== Sus scrofa RPS21 – Small ribosomal subunit protein eS21 ==

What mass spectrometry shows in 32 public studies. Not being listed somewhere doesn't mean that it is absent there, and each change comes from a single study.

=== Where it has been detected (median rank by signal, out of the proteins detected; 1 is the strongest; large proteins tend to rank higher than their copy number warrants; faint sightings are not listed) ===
* pancreas [#120 of 6500 (2 studies, 100 to 130)]
* WSL cells [#200 of 3300 (2 studies, 130 to 260)]
* pancreatic ductal organoids [#380 of 8300 (1 study)]
* lung [#300 of 4600 (1 study)]
* muscle satellite cells [#260 of 2700 (1 study)]
* mandibular alveolar bone [#140 of 400 (1 study)]
* airway leukocytes [#350 of 2400 (1 study)]
* maxillary alveolar bone [#150 of 430 (1 study)]
* liver [#460 of 3700 (2 studies, 200 to 710)]
* longissimus dorsi muscle [#540 of 5100 (1 study)]
* skeletal muscle [#220 of 780 (1 study)]
* lung [#520 of 4200 (2 studies, 460 to 570)]
* adenohypophysis [#420 of 2600 (1 study)]
* lung lower lobe [#650 of 3200 (1 study)]
* right ventricle [#820 of 5000 (1 study)]
* left ventricle [#820 of 5000 (1 study)]
* left atrium [#880 of 5200 (1 study)]
* lung upper lobe [#660 of 2900 (1 study)]
* right atrium [#900 of 5200 (1 study)]
* skeletal muscle [#580 of 2100 (3 studies, 480 to 640)]
* skeletal muscle (upper arm) [#560 of 1600 (1 study)]
* skeletal muscle (thigh) [#590 of 1700 (1 study)]
* jejunum (Sus scrofa domesticus with Porcine epidemic diarrhea virus) [#530 of 1300 (1 study)]
* endometrium [#1100 of 5100 (1 study)]
* heart [#730 of 2000 (2 studies, 710 to 740)]
* fermented sausage (Sus scrofa with Lactococcus lactis) [#720 of 1900 (1 study)]
* cecum [#1100 of 3500 (1 study)]
* jejunum [#660 of 1300 (1 study)]
* peripheral blood mononuclear cells [#990 of 2800 (1 study)]
* heart left ventricle [#1100 of 3500 (1 study)]
* IPEC-J2 cells (Sus scrofa with Salmonella enterica) [#880 of 2100 (1 study)]
* cerebral cortex [#1400 of 4600 (1 study)]
* proximal colon [#1300 of 3500 (1 study)]
* anterior pituitary cells [#1800 of 6400 (1 study)]
* pituitary gland [#2300 of 6400 (1 study)]
* IPEC-J2 cells [#1300 of 2000 (1 study)]
* duodenum [#1700 of 3500 (1 study)]
* stomach fundus [#1600 of 2400 (1 study)]
* caudate nucleus [#2700 of 5100 (1 study)]

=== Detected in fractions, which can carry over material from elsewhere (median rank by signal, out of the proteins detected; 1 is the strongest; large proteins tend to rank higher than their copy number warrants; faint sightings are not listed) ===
* liver, microsomes [#53 of 240 (1 study)]

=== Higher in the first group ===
* liver microsomes of Göttingen minipigs | postnatal day 7 vs adult | 1.5× (n=4)
* liver microsomes of Göttingen minipigs | postnatal day 3 vs adult | 1.9× (n=4)
* liver microsomes of Göttingen minipigs | postnatal day 1 vs adult | 2.1× (n=4)
* liver microsomes of Göttingen minipigs | gestational day 108 vs adult | 1.9× (n=4)
* skeletal muscle of domestic pigs | DMD exon 52 deletion vs wild type, 4 months old | 1.6× (n=4)